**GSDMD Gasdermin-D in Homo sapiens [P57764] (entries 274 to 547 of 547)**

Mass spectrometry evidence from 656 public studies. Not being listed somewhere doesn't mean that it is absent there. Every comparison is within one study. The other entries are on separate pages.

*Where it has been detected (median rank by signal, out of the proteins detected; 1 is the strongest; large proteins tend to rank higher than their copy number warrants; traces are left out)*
- HPAC cells	rank 2800 of 6100 (1 study)
- skull	rank 2600 of 5100 (1 study)
- keratinocytes	rank 2400 of 4400 (2 studies, 1700 to 3000)
- fibroblasts	rank 2800 of 6000 (4 studies, 2200 to 3900)
- AML cells	rank 2800 of 5800 (4 studies, 2200 to 3400)
- bone marrow plasma cells	rank 2500 of 4900 (2 studies, 2400 to 2700)
- pancreatic neuroendocrine neoplasm	rank 3000 of 7000 (1 study)
- breast	rank 2900 of 6600 (2 studies, 2600 to 3300)
- ECRF24 cells	rank 2100 of 3300 (1 study)
- HEL cells	rank 2700 of 5500 (1 study)
- Hep3B2.1-7 cells	rank 3000 of 6600 (1 study)
- ALL-SIL cells	rank 2100 of 3300 (1 study)
- articular chondrocytes	rank 3100 of 7200 (1 study)
- kidney tubular epithelial cells	rank 3500 of 9200 (1 study)
- colon cancer cells	rank 2900 of 6100 (1 study)
- brain microvascular endothelial cells	rank 2600 of 4900 (5 studies, 1300 to 2600)
- ERα-CALUX cells	rank 2600 of 4700 (1 study)
- renal proximal tubular epithelial cells	rank 3300 of 7500 (1 study)
- skin mast cells	rank 2000 of 2900 (1 study)
- dermal microvascular endothelial cells	rank 3100 of 6700 (2 studies, 2600 to 3500)
- LOUCY cells	rank 2300 of 3600 (1 study)
- RKO cells	rank 3100 of 6700 (2 studies, 2800 to 3300)
- kidney tubulointerstitium	rank 3100 of 6800 (1 study)
- MEG-01 cells	rank 3200 of 7300 (2 studies, 2900 to 3600)
- tumor-associated macrophages	rank 2600 of 4700 (2 studies, 1600 to 3600)
- ovarian clear cell carcinoma cells	rank 3000 of 6100 (1 study)
- osteoblasts	rank 3200 of 7100 (1 study)
- mesenchymal stem cells	rank 3200 of 6900 (2 studies, 2300 to 4000)
- HBEC3-KT cells	rank 2600 of 4600 (1 study)
- OE19 cells	rank 2200 of 3200 (1 study)
- LM2 cells	rank 3300 of 7400 (1 study)
- fibroblasts (Homo sapiens with Murine respirovirus)	rank 3300 of 7300 (1 study)
- CCRF-CEM cells	rank 2300 of 3600 (1 study)
- U937 cells	rank 3000 of 5800 (5 studies, 2300 to 3800)
- pancreatic islets	rank 3000 of 5800 (2 studies, 2400 to 3500)
- peripheral blood AML blasts	rank 2900 of 5500 (1 study)
- HMC3 cells	rank 3500 of 8100 (2 studies, 1900 to 5200)
- honeycomb cyst airway	rank 2300 of 3500 (1 study)
- RC-K8 cells	rank 3500 of 7800 (1 study)
- PNT1A cells	rank 2900 of 5300 (1 study)
- A549 cells (Homo sapiens with Influenza A virus)	rank 3700 of 8600 (3 studies, 3600 to 3800)
- HaCaT cells	rank 3600 of 8400 (3 studies, 2800 to 3700)
- H4 cells	rank 2800 of 5100 (1 study)
- PLB-985 cells	rank 3100 of 5900 (1 study)
- MD55A3 cells	rank 3500 of 7700 (1 study)
- K029A cells	rank 3200 of 6300 (1 study)
- giant cell tumor of bone cells	rank 3400 of 7000 (1 study)
- MM6 cells	rank 3100 of 5900 (1 study)
- Caki-1 cells	rank 2300 of 3400 (1 study)
- MCF10A cells	rank 3500 of 7400 (3 studies, 1700 to 4000)
- BT-474 cells	rank 3200 of 6100 (3 studies, 3100 to 4100)
- colon	rank 2700 of 4400 (4 studies, 2000 to 3000)
- UT-7 cells	rank 3100 of 5900 (1 study)
- heart	rank 2700 of 4400 (1 study)
- Tig120 fibroblasts	rank 2400 of 3500 (1 study)
- T-ALL cells	rank 3500 of 7500 (1 study)
- SK-HEP-1 cells	rank 2500 of 3600 (1 study)
- Ewing sarcoma cells	rank 3500 of 7300 (1 study)
- A1847 cells	rank 2700 of 4400 (1 study)
- LS1034 cells	rank 3700 of 7900 (1 study)
- NCI-H1975 cells	rank 3700 of 7900 (1 study)
- Caco-2 cells (Homo sapiens with Severe acute respiratory syndrome coronavirus 2)	rank 3500 of 7400 (1 study)
- EOL-1 cells	rank 3200 of 5900 (1 study)
- craniopharyngioma	rank 3000 of 5300 (1 study)
- intestinal epithelial cell monolayers	rank 3100 of 5500 (1 study)
- MCF-7 cells	rank 3700 of 7600 (4 studies, 1800 to 4800)
- HT-1080 cells	rank 3800 of 8200 (3 studies, 3300 to 4200)
- Caco-2 cells	rank 3600 of 7400 (1 study)
- endometrium	rank 2600 of 4000 (1 study)
- HL-60 cells	rank 3100 of 5500 (2 studies, 3000 to 3300)
- colorectal cancer organoids	rank 3300 of 6200 (1 study)
- OKF6/TERT1 cells	rank 2700 of 4100 (1 study)
- induced pluripotent stem cells	rank 3800 of 7800 (10 studies, middle half 3100 to 4000)
- Panc-1 cells	rank 3600 of 7200 (4 studies, 2800 to 4800)
- macrophages	rank 2700 of 3900 (1 study)
- HaCaT cells (Homo sapiens with Human alphaherpesvirus 1)	rank 3500 of 6600 (1 study)
- MEL202 R625G-DEG cells	rank 3800 of 7900 (1 study)
- skin tumor	rank 3500 of 6500 (1 study)
- nasal epithelium ALI culture	rank 2800 of 4300 (1 study)
- cancer cell lines	rank 3500 of 6600 (1 study)
- HLE-B3 cells	rank 2900 of 4600 (1 study)
- cultured breast cell line	rank 3600 of 6900 (1 study)
- SW620 cells	rank 3600 of 6800 (3 studies, 2900 to 4700)
- nasal epithelium ALI culture (Homo sapiens with Severe acute respiratory syndrome coronavirus 2)	rank 2900 of 4300 (1 study)
- dental pulp stem cells	rank 2900 of 4400 (1 study)
- left ventricle	rank 3600 of 6700 (2 studies, 3300 to 3900)
- TEX cells	rank 3600 of 6800 (1 study)
- OECM-1 cells	rank 3600 of 6700 (1 study)
- GP2d cells	rank 3500 of 6200 (1 study)
- thoracic aorta	rank 3700 of 6800 (1 study)
- WM239A cells	rank 3800 of 7200 (1 study)
- OPM-2 cells	rank 4000 of 8100 (1 study)
- NALM-6 cells	rank 4000 of 8100 (1 study)
- microglia	rank 3800 of 7200 (1 study)
- myocardium	rank 3500 of 6000 (1 study)
- JeKo-1 cells	rank 3300 of 5500 (1 study)
- A549 cells (Homo sapiens with Influenza B virus)	rank 3300 of 5300 (1 study)
- OCI-Ly1 cells	rank 4000 of 7900 (1 study)
- bile duct	rank 3100 of 4600 (1 study)
- kidney cortex	rank 3600 of 6200 (1 study)
- UM-UC-3 cells	rank 3300 of 5200 (1 study)
- gastric cancer cell lines	rank 4000 of 7500 (1 study)
- lentoid bodies	rank 4400 of 8700 (1 study)
- DKFZ-BT66 cells	rank 3600 of 5700 (1 study)
- differentiated neural progenitor cells	rank 3600 of 5900 (1 study)
- bone marrow mesenchymal stem cells	rank 3500 of 5500 (2 studies, 2300 to 4700)
- A549-ACE2 cells (Homo sapiens with Severe acute respiratory syndrome coronavirus 2)	rank 3800 of 6300 (1 study)
- organotypic epidermis	rank 3900 of 6700 (1 study)
- D283 Med cells	rank 4600 of 9600 (1 study)
- KYSE-270 cells	rank 4300 of 8300 (1 study)
- 1321N1 cells	rank 5000 of 11000 (1 study)
- A549-ACE2 cells	rank 3800 of 6300 (1 study)
- U1 cells (Homo sapiens with Human immunodeficiency virus 1)	rank 3800 of 6400 (1 study)
- cultured cancer cells	rank 4400 of 8300 (1 study)
- pericytes	rank 3900 of 6500 (1 study)
- embryoid bodies	rank 4700 of 9500 (1 study)
- pericytes (Homo sapiens with Human immunodeficiency virus 1 with Severe acute respiratory syndrome coronavirus 2)	rank 3900 of 6500 (1 study)
- HUVEC-CS cells	rank 3800 of 5900 (1 study)
- JJN-3 cells	rank 4500 of 8400 (1 study)
- MIA PaCa-2 cells	rank 4500 of 8600 (1 study)
- pericytes (Homo sapiens with Severe acute respiratory syndrome coronavirus 2)	rank 4000 of 6500 (1 study)
- mesangial cells	rank 4100 of 6800 (1 study)
- 1BR3-hTERT cells	rank 4300 of 7400 (1 study)
- patient-derived tumoroids	rank 4000 of 6600 (1 study)
- Huh7 cells (Homo sapiens with MERS coronavirus)	rank 4100 of 6900 (1 study)
- HFFF2 cells	rank 4100 of 6700 (1 study)
- BLM cells	rank 4400 of 7700 (1 study)
- trophectoderm-like cells	rank 4700 of 8600 (1 study)
- U-87 MG cells	rank 4500 of 7900 (2 studies, 3400 to 5500)
- ARPE-19 cells	rank 4100 of 6600 (2 studies, 2800 to 5500)
- SET-2 cells	rank 3900 of 5900 (1 study)
- SW1990 cells	rank 4300 of 7000 (1 study)
- HFFF-TERT fibroblasts	rank 4300 of 6900 (2 studies, 3900 to 4700)
- glioma stem cells	rank 4800 of 8500 (2 studies, 3500 to 6000)
- SH-SY5Y cells	rank 5000 of 9400 (1 study)
- RCC4 cells	rank 4200 of 6300 (1 study)
- A549-ACE2 cells (Homo sapiens with Severe acute respiratory syndrome-related coronavirus)	rank 4000 of 5700 (1 study)
- IMR-90 cells	rank 4600 of 7500 (1 study)
- embryonic stem cells	rank 5000 of 8900 (3 studies, 3000 to 6400)
- enteroids	rank 4200 of 6300 (1 study)
- osteosarcoma cells	rank 4500 of 7100 (1 study)
- foreskin fibroblasts	rank 5100 of 8800 (1 study)
- medulloblastoma	rank 4900 of 8200 (1 study)
- medulloblastoma tumor	rank 5000 of 8300 (1 study)
- fibroblasts (Homo sapiens with human cytomegalovirus)	rank 4500 of 6600 (1 study)
- HMy2.C1R cells	rank 5000 of 7700 (1 study)
- iPSC-derived cardiac cells	rank 4800 of 6800 (1 study)
- urothelial cells	rank 5100 of 7500 (1 study)
- iPSC-derived astrocytes (Homo sapiens with JC polyomavirus)	rank 5200 of 7600 (1 study)
- urothelial cells (Homo sapiens with BK polyomavirus)	rank 5100 of 7500 (1 study)
- NCI-H929 cells	rank 5500 of 8500 (1 study)
- valve interstitial cells	rank 5300 of 7600 (1 study)
- Merkel cell carcinoma xenograft tumor (Homo sapiens with Mus musculus)	rank 7000 of 11000 (1 study)

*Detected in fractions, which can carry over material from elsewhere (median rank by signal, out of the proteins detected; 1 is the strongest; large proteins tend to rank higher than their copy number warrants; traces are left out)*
- fibroblasts, cytosol	rank 1600 of 6100 (1 study)
- fibroblasts, cytosol (Homo sapiens with Murine respirovirus)	rank 1700 of 5900 (1 study)
- foreskin fibroblasts, cytoplasm	rank 1700 of 5900 (1 study)
- engineered vascular tissue, ECM-enriched extract (guanidine)	rank 2200 of 7800 (1 study)

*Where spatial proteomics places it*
- cytosol	U2OS cells, CFBE41o- cells

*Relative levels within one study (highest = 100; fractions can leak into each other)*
- pleura cancer cell lines 100, thyroid cancer cells 83, autonomic ganglia cancer cell lines 81, haematopoietic and lymphoid cancer cell lines 78, down to soft tissue cancer cell lines 9
- HCC1937 cells 100, HCC1187 cells 74, SK-BR-3 cells 50, HCC1569 cells 44, down to MCF7 cells 27
- T47D cells 100, HCC1143 cells 81, MDA-MB-157 cells 76, BT-20 cells 74, down to MCF7 cells 37
- HCC1937 cells 100, SUM185PE cells 45, MDA-MB-453 cells 43, HCC2157 cells 38, down to HCC1599 cells 21
- KG-1 cells 100, OCI-AML2 cells 93, KG-1a cells 76, RS4;11 cells 68, down to NB4 cells 5
- A375 cells 100, SH-4 cells 96, SK-MEL-1 cells 57, G-361 cells 45, down to SK-MEL-3 cells 32
- MOLT-3 cells 100, MOLT-13 cells 80, COG-LL-394h cells 77, MOLT-14 cells 77, down to MN-60 cells 28
- TT cells 100, KYSE-270 cells 39, SU.86.86 cells 15, COR-L24 cells 8
- HUVEC 100, iPSC-derived endothelial cells 33, induced pluripotent stem cells 19
- Jurkat cells 100, SK-N-AS cells 91, CAL-33 cells 85, HEK293T cells 12
- PH5CH hepatocytes 100, HLF cells 79, HLE cells 76, HepG2 cells 73, down to SNU-387 cells 32
- A431 cells 100, LPS141 cells 80, SK-MEL-147 cells 70, SK-MEL-2 cells 60, down to K562 cells 5
- AsPC-1 cells 100, Panc 10.05 cells 66, HPAC cells 39, SW1990 cells 15, down to MIA PaCa-2 cells 1
- PH5CM-LTb1 cells 100, PH5CH cells 93, PH5CH-LTm cells 82, HLF cells 73, down to SNU-387 cells 30
- JHOC-5 cells 100, OVSAHO cells 85, SK-OV-3 cells 77, KURAMOCHI cells 72, down to ES-2 cells 26
- NOMO-1 cells 100, MOLM-16 cells 91, K562 cells 5

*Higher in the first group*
- long-term zinc treatment vs untreated, in human 22Rv1 prostate cancer cells: 3.9-fold (n=3)
- 22Rv1 prostate cancer cells vs benign RWPE-1 cells, both in MEM, in human 22Rv1 prostate cancer cells vs human RWPE-1 benign prostate epithelial cells: 4.9-fold (n=3)
- dBET6-resistant vs parental, in human A1847 ovarian cancer cells: 1.6-fold (n=4)
- wild-type IFN-beta 10x vs mock, in human A549 lung epithelial cells carrying an ISG15-promoter Renilla reporter (AIR cells): 1.5-fold (n=3)
- IFN-beta deltaS13 1x vs mock, in human A549 lung epithelial cells carrying an ISG15-promoter Renilla reporter (AIR cells): 1.5-fold (n=3)
- IFN-beta deltaS13 10x vs mock, in human A549 lung epithelial cells carrying an ISG15-promoter Renilla reporter (AIR cells): 1.9-fold (n=3)
- nsp15 H235A EndoU mutant vs wild-type SARS-CoV-2 (72 h), in human stem cell-derived lung alveolar type II epithelial cells: 1.9-fold (n=3)
- nsp15 K290A EndoU mutant vs wild-type SARS-CoV-2 (72 h), in human stem cell-derived lung alveolar type II epithelial cells: 1.9-fold (n=3)
- interferon gamma vs untreated, in cultured human brain endothelial cells: 2-fold (n=3)
- triple-negative breast tumor vs matched adjacent non-tumor tissue, in surgically resected breast tissue from patients with triple-negative breast cancer: 2-fold (n=9)
- SARS-CoV-2 infection (24 h) vs mock, in human Calu-3 cells: 1.6-fold (n=3)
- 96 h after BCR stimulation vs before stimulation, in primary chronic lymphocytic leukemia B cells from peripheral blood of patients, cultured ex vivo: 1.5-fold (n=6)
- interferon gamma (600 ng/ml, 48 h) vs DMSO vehicle control, in colorectal cancer patient-derived organoid cells expanded in culture: 1.6-fold (n=3)
- Torin vs DMSO, in cultured human cells (FamC set): 1.3-fold (n=4)
- toxic epidermal necrolysis vs healthy skin, in pan-cytokeratin-positive keratinocytes laser-microdissected from FFPE skin biopsies of people: 1.7-fold (n=5)
- USP18 knockout vs wild type, both treated with IFN, in human HAP1 cells: quantified only in KO + IFN (n=3)
- IFNα2a vs untreated, in USP18 knockout, in human HAP1 cells: quantified only in KO + IFN (n=3)
- CSC-enriched spheroids in serum-free 3D culture vs adherent parental cells in serum-containing medium, in human HCT116 colorectal cancer cells: 2.5-fold (n=3)
- cycloheximide (100 µg/ml, 24 h) vs DMSO, in human HEK293 cells: 1.3-fold (n=3)
- CC-885 (1 µM, 24 h) vs DMSO, in human HEK293 cells: 1.4-fold (n=3)
- venetoclax-azacitidine resistant subline vs parental, in human HL-60 acute myeloid leukemia cells: 1.9-fold (n=4)
- miR-940 overexpression vs control pre-miR transfection, in human HT-1080 fibrosarcoma cells: 1.6-fold (n=4)
- dengue virus 2 infection vs mock, in empty-vector control cells, in human Huh7.5 hepatoma cells transduced with lentivirus: 1.7-fold (n=5)
- chronic BRAF-inhibitor resistant vs parental, both DMSO-treated, in human K029A melanoma cells: 3-fold (n=3)
- hepatocellular carcinoma vs intrahepatic cholangiocarcinoma on normal liver, in fresh-frozen tumour tissue from patients with liver or bile duct cancers: 2.5-fold (n=6)
- transformed M1B26 cells vs MCF10A cells, in FACS-sorted green-labelled human M1B26 cells (transformed MCF10A derivative) vs FACS-sorted red-labelled human MCF10A breast epithelial cells: 1.8-fold (n=5)
- IFN-γ (24 h) vs no IFN-γ, both with negative control siRNA, in human NCI-H1944 lung adenocarcinoma cells: 1.4-fold (n=3)
- IFN-γ (48 h) vs no IFN-γ, both with negative control siRNA, in human NCI-H1944 lung adenocarcinoma cells: 1.6-fold (n=3)
- IFN-γ (24 h) vs no IFN-γ, both with PTP4A1 siRNA, in human NCI-H1944 lung adenocarcinoma cells: 1.4-fold (n=3)
- IFN-γ (48 h) vs no IFN-γ, both with PTP4A1 siRNA, in human NCI-H1944 lung adenocarcinoma cells: 1.4-fold (n=3)
- PC3 prostate cancer cells vs benign RWPE-1 cells, both in MEM, in human PC3 prostate cancer cells vs human RWPE-1 benign prostate epithelial cells: 6.1-fold (n=3)
- palbociclib alone (enlarged) vs palbociclib plus Torin1 for 6 days, in human RPE1 cells arrested in G1 with palbociclib: 1.6-fold (n=3)
- rosiglitazone vs DMSO (8 days), in in vitro differentiated human SGBS adipocytes: 1.7-fold (n=3)
- IFNγ priming vs no priming, both infected with EPEC-0 for 2 h, in human SNU-C5 colorectal cancer cells: 1.5-fold (n=2)
- IFNγ priming vs no priming, both infected with EPEC-1 for 2 h, in human SNU-C5 colorectal cancer cells: 1.5-fold (n=2)
- SW620 vs SW480 cells, in human SW620 colorectal adenocarcinoma cells vs human SW480 colorectal adenocarcinoma cells: 1.5-fold (n=3)
- Semliki Forest virus infection vs mock, in human THP-1 cells: 1.5-fold (n=4)
- MVA infection (12 h) vs mock-infected (12 h), in PMA-differentiated human THP-1 macrophages: 1.5-fold (n=2)
- MVA infection with cytosine arabinoside (12 h) vs mock-infected (12 h), in PMA-differentiated human THP-1 macrophages: 1.5-fold (n=2)
- IFN-γ (24 h) vs untreated control at 24 h, in human U-2 OS osteosarcoma cells: 4.5-fold (n=3)

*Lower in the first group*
- CR-1-31-B (10 nM, 36 h) vs DMSO, in human A375 melanoma cells: 1.8-fold (n=4)
- dexamethasone (1 µM, 48 h) vs untreated, in human A549 lung adenocarcinoma cells: 2-fold (n=4)
- adrenocortical tumour vs normal adrenal tissue, in adrenal gland tissue from children: 1.6-fold (n=32)
- cortical organoids (IDMA medium) vs undifferentiated iPSCs, in 10-week cortical organoids differentiated from human induced pluripotent stem cells vs human induced pluripotent stem cells (UCLiOO017-A-1 line): quantified only in iPSC (n=3)
- embryoid bodies vs iPSCs, in embryoid bodies differentiated from human hi12 iPSCs vs human hi12 induced pluripotent stem cells: 2.4-fold (n=3)
- embryoid body differentiation vs undifferentiated stem cells, in embryoid bodies differentiated from human H9 embryonic stem cells vs human H9 embryonic stem cells: 1.5-fold (n=3)
- STIL vs FOXJ1-negative epithelium, in laser-microdissected epithelial cells from human fallopian tube lesions and high-grade serous carcinoma: 1.6-fold (n=8)
- simvastatin (25 µM, 48 h) vs vehicle control, in human HepG2 cells: 2.1-fold (n=3, technical repeats)
- MG132 (from 2 h after infection) vs no MG132, in vaccinia virus infection at 12 h, in human HFFF-TERT fibroblasts: 1.3-fold (n=3)
- PLD3 knockout vs wild type, in human HMC3 microglia cells: 1.6-fold (n=3)
- PSTK knockout vs wild type, in human HT-1080 cells: 2.2-fold (n=5)
- PSTK knockout vs wild type, both treated with BSO, in human HT-1080 cells: 1.9-fold (n=5)
- Inflachromene (5 days) vs untreated, in proliferative early-passage human IMR90 lung fibroblasts: 2.2-fold (n=3)
- Ngn2-induced neurons (18 days) vs hiPSCs, in human hiPSC-derived Ngn2-induced neurons vs human hiPSCs: 11-fold (n=2)
- day 2 vs day 0 of neuronal differentiation, in H9 human embryonic stem cells differentiating into induced neurons by NGN2 induction: 1.9-fold (n=2)
- day 4 vs day 0 of neuronal differentiation, in H9 human embryonic stem cells differentiating into induced neurons by NGN2 induction: 3.5-fold (n=2)
- day 6 vs day 0 of neuronal differentiation, in H9 human embryonic stem cells differentiating into induced neurons by NGN2 induction: 8.1-fold (n=2)
- day 8 vs day 0 of neuronal differentiation, in H9 human embryonic stem cells differentiating into induced neurons by NGN2 induction: 15-fold (n=2); this study has 2 more such comparisons
- day 7 of neuronal induction vs undifferentiated iPSCs, in human iPSC-derived cells carrying doxycycline-inducible NGN2, cultured feeder-free: 4-fold (n=3)
- day 14 of neuronal induction vs undifferentiated iPSCs, in human iPSC-derived cells carrying doxycycline-inducible NGN2, cultured feeder-free: 3.4-fold (n=3)
- day 3 of neuronal differentiation vs undifferentiated iPSCs, in human KOLF2.1J iPSCs differentiated into neurons in culture: 3.7-fold (n=5)
- day 7 of neuronal differentiation vs undifferentiated iPSCs, in human KOLF2.1J iPSCs differentiated into neurons in culture: 7.5-fold (n=5)
- day 21 of neuronal differentiation vs undifferentiated iPSCs, in human KOLF2.1J iPSCs differentiated into neurons in culture: quantified only in day 0 (n=5)
- day 28 of neuronal differentiation vs undifferentiated iPSCs, in human KOLF2.1J iPSCs differentiated into neurons in culture: quantified only in day 0 (n=5)
- day 4 of differentiation vs day 0 iPSCs, in human Ff-I01 iPSCs differentiated into hepatocyte-like cells in 2D culture: 2.5-fold (n=2)
- day 7 of differentiation vs day 0 iPSCs, in human Ff-I01 iPSCs differentiated into hepatocyte-like cells in 2D culture: 4.2-fold (n=3)
- day 9 of differentiation vs day 0 iPSCs, in human Ff-I01 iPSCs differentiated into hepatocyte-like cells in 2D culture: 4.2-fold (n=3)
- day 11 of differentiation vs day 0 iPSCs, in human Ff-I01 iPSCs differentiated into hepatocyte-like cells in 2D culture: 5.1-fold (n=3); this study has 2 more such comparisons
- activation for 6 h vs unstimulated, in human Jurkat T cells: 1.5-fold (n=3)
- radioresistant vs parental (radiosensitive), in human MDA-MB-231 triple-negative breast cancer cells: 1.9-fold (n=3)
- doxycycline-induced CTTN knockdown vs uninduced, in Mel-167 circulating melanoma tumor cell line with doxycycline-inducible CTTN shRNA: 1.8-fold (n=3)
- day 10 vs day 1 of differentiation, without IGF1, in primary human myotubes differentiated in culture from skeletal muscle myoblasts in serum-free medium: 1.6-fold (n=4)
- day 10 vs day 1 of differentiation, with IGF1, in primary human myotubes differentiated in culture from skeletal muscle myoblasts in serum-free medium: 2.4-fold (n=4)
- 5 uM brequinar (24 h) vs DMSO, in human PaTu-8902 pancreatic cancer cells: 1.3-fold (n=3)
- 500 nM brequinar (7 days) vs DMSO, in human PaTu-8902 pancreatic cancer cells: 1.4-fold (n=3)
- 5 uM brequinar (7 days) vs DMSO, in human PaTu-8902 pancreatic cancer cells: 1.9-fold (n=3)
- signet ring carcinoma cells vs non-cancerous epithelial cells, in laser-microdissected cells from formalin-fixed prostate tissue of a patient with signet ring cell carcinoma: 2-fold (n=3)
- JNJ-64619178 plus indisulam (96 h) vs DMSO, in human PSN1 pancreatic cancer cells: 1.7-fold (n=8)
- chronic vs acute stimulation at day 8, in in vitro stimulated primary human T cells: 2-fold (n=3)
- PMA-differentiated M0 macrophages vs undifferentiated THP-1 monocytes, in PMA-differentiated human THP-1 macrophages vs human THP-1 cells: 1.5-fold (n=3)
- prostratin vs untreated, in human U1 promonocytic cells latently infected with HIV-1: 1.4-fold (n=3)
- Nutlin-3a (24 h) vs DMSO, in parental cells, in human U2OS osteosarcoma cells: 1.7-fold (n=10)
- H2O2 (60 min) vs untreated, in chromatin fraction of human U2OS cells: quantified only in untreated (n=4)
- TBXT-inhibiting DARPin D4 vs control DARPin E3_5, both with non-targeting sgRNA, in human UM-Chor1 chordoma cells expressing Cas9: 1.8-fold (n=3)

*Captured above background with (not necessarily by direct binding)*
- HSP27 immunoprecipitation vs beads-only control, in anti-HSP27 immunoprecipitations from human PC-3 prostate cancer cells: 2.2-fold (n=3)

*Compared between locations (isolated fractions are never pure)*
- nucleus vs cytosol, resting cells, in Homo sapiens CD4+ T cells: 5.1-fold lower (n=3)
- membrane/organelle fraction vs cytosol, resting cells, in Homo sapiens CD4+ T cells: 3.8-fold lower (n=3)
- immortalized HCMEC/D3 cells vs primary HBMVEC, in Homo sapiens: 1.6-fold lower (n=3)
- hepatic stellate cells vs hepatocytes, in Homo sapiens: 3.3-fold lower (n=3)
- HUVECs vs iPSCs, in Homo sapiens: 4.4-fold higher (n=3)
- low-density vs normal-density neutrophils, both after surgery, in Homo sapiens: 3.2-fold higher (n=4)
- islets vs exocrine tissue, non-pregnant, in Homo sapiens: 1.7-fold lower (n=6)
- skull vs vertebra, in Homo sapiens: 1.6-fold lower (n=15)
- whole adipose tissue vs stromal vascular fraction, in Homo sapiens: 2-fold lower (n=7)

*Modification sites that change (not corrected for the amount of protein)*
- S252 phosphorylation (P57764): CRP-XL (10 µg/ml, 5 min) vs resting, in washed blood platelets from healthy adult volunteers: 1.5-fold higher (n=5)
- S252 phosphorylation (P57764): 10% serum (10 min) vs untreated, in human cardiac myocytes (HCM) in culture: 2-fold higher (n=4)
- S252 phosphorylation (P57764): 10% serum (10 min) vs untreated, in human HaCaT cells: 110-fold higher (n=4)
- S252 phosphorylation (P57764): 10% serum (10 min) vs untreated, in human ML-1 cells: 1.7-fold higher (n=4)
- S252 phosphorylation (P57764): vvDD-IL2 vaccinia virus infection vs mock, in human PANC-1 pancreatic carcinoma cells: 1.4-fold higher (n=4)
- S252 phosphorylation (P57764): okadaic acid vs untreated, in human retinal pigment epithelial cells: 3-fold higher (n=3)